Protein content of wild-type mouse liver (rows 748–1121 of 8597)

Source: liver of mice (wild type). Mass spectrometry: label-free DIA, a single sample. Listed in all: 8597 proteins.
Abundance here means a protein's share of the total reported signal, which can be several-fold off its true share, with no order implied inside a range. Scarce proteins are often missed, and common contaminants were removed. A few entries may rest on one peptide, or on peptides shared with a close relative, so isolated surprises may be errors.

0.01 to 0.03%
- Abat
- Abce1
- Acacb
- Acad10
- Acad9
- Acly
- Acot12
- Acot13
- Acp1
- Acsm3
- Acsm5
- Acss3
- Actn1
- Actr2
- Acy1
- Afg3l2
- Agpat3
- Ahsa1
- Aldh5a1
- Aldoa
- Amt
- Anxa2
- Ap1g1
- Ap2a2
- Ap2b1
- Ap2m1
- Apex1
- Apmap
- Apoa5
- Apob
- Apool
- Aprt
- Arf4
- Arf5
- Arf6
- As3mt
- Asah1
- Asap2
- Asgr2
- Asph
- Atad3a
- Atic
- Atp1a2
- Atp1b3
- Atp5mg
- Atp6v1e1
- Atxn1
- Atxn2
- Auh
- Bbox1
- Bcap31
- C1qbp
- C4b
- Ca2
- Cacybp
- Cand1
- Cap1
- Capza2
- Capzb
- Cct2
- Cct4
- Cd81
- Cept1
- Ces2c
- Cfl2
- Chchd2
- Chchd3
- Clpx
- Clta
- Cluh
- Cmbl
- Cndp2
- Cnn3
- Coasy
- Comt
- Copb1
- Cope
- Copg1
- Coro7
- Cotl1
- Cp
- Cpne8
- Crip2
- Crot
- Ctnna1
- Ctsh
- Cttn
- Cyb5b
- Cyp2c70
- Cyp4f14
- Ddi2
- Ddx1
- Ddx39b
- Decr2
- Derl1
- Dhcr24
- Dlat
- Dnaja1
- Dnaja3
- Dnajb11
- Dnpep
- Dpp3
- Dpp4
- Dpyd
- Dync1h1
- Dynll2
- Ebna1bp2
- Ehd3
- Eif1
- Eif2s1
- Eif3a
- Eif3b
- Eif3c
- Eif3f
- Eif3g
- Eif3i
- Eif3k
- Eif3m
- Eif4e
- Eif4g1
- Eif4h
- Eif5
- Elob
- Endog
- Entpd4
- Eprs1
- Erp29
- Ethe1
- Ewsr1
- Fam83g
- Farsb
- Fggy
- Fkbp11
- Fkbp1a
- Fkbp4
- Flnb
- Frmpd1
- Fundc2
- G3bp1
- Gcat
- Gck
- Gcsh
- Gjb1
- Glod4
- Glrx3
- Glrx5
- Glyctk
- Gnb2
- Gng5
- Gnl3l
- Gpx4
- Grb7
- Gsr
- Gss
- H1-0
- H2-K1
- Hacd3
- Hal
- Hars1
- Hdhd3
- Hdlbp
- Hmgb1
- Hmgcs1
- Hnrnpd
- Hnrnph1
- Hnrnpl
- Hp
- Hsd17b12
- Hsdl2
- Hspa4
- Hykk
- Iah1
- Iars1
- Iars2
- Ide
- Impdh2
- Irgm1
- Isoc1
- Isoc2a
- Itgb1
- Itih4
- Kars1
- Khsrp
- Kmo
- Krt19
- Kyat1
- Lamp1
- Lasp1
- Ldhd
- Letm1
- Lgsn
- Lipa
- Lmna
- Lmnb1
- Lmod3
- Lrp1
- Manf
- Mapk3
- Mat1a
- Mbl2
- Mcfd2
- Micu1
- Mlec
- Mogs
- Mrpl12
- Mrps15
- Msn
- mt-Co3
- Mtpn
- Mtus1
- Myh11
- Myh14
- Myl12b
- Myl6
- Nagk
- Nampt
- Naprt
- Nat8f2
- Naxd
- Naxe
- Ndufa11
- Ndufa12
- Ndufa3
- Ndufa5
- Ndufa7
- Ndufa8
- Ndufb3
- Ndufb4
- Ndufb6
- Ndufb7
- Ndufc2
- Ndufs1
- Ndufs2
- Ndufs5
- Ndufs8
- Ndufv1
- Nedd8
- Nipsnap3b
- Nit1
- Nmral1
- Npepl1
- Npepps
- Opa1
- Pbld1
- Pcbd2
- Pck1
- Pcyt2
- Pdhb
- Pdxk
- Pepd
- Pgd
- Phyh
- Pitpnb
- Pkm
- Pla2g12b
- Plg
- Pm20d1
- Pmm2
- Pnpo
- Pole
- Ppa2
- Ppif
- Ppp1cb
- Ppp2r1a
- Prep
- Prxl2a
- Psmb1
- Psmb3
- Psmb4
- Psmc1
- Psmc2
- Psmc4
- Psmc5
- Psmc6
- Psmd12
- Psmd2
- Psmd3
- Psmd6
- Psmd7
- Ptrh2
- Pura
- Pycr3
- Pzp
- Q8WUR0, Protein C19orf12 homolog
- Qprt
- Rab10
- Rab18
- Rab2a
- Rad23b
- Rap1a
- Rars1
- Rasa4
- Rbbp7
- Rmdn2
- Rpl15
- Rpl30
- Rpl37a
- Rps29
- S100a13
- S100a9
- Sap30
- Sar1a
- Scly
- Sdhaf4
- Sdhd
- Sec11a
- Sec22b
- Sec23a
- Sec24a
- Sec61a1
- Sec62
- Sephs2
- Serbp1
- Serpina1a
- Serpina3k
- Serpinc1
- Slc25a1
- Slc25a22
- Slco1b2
- Snrpd2
- Snx2
- Snx3
- Spart
- Spcs2
- Spcs3
- Spryd4
- Sptan1
- Sqor
- Srp54
- Srsf1
- Srsf2
- Srsf4
- Srsf7
- Ssb
- Stard5
- Stat1
- Stk10
- Stt3b
- Sult2a8
- Tagln2
- Tardbp
- Timm13
- Timm44
- Tln1
- Tlr13
- Tmed10
- Tmx1
- Tpd52l2
- Txn
- Txnrd1
- Txnrd2
- Ube2d1
- Ube2d3
- Ube2i
- Ube2v1
- Ubxn1
- Uggt1
- Upb1
- Uqcr11
- Uqcrc2
- Urad
- Uroc1
- Urod
- Vcl
- Vdac3
- Vkorc1
- Wdr1
- Xdh
- Xpnpep1
- Xylb
- Yars1
- Ybx1
- Ywhab
- Ywhaq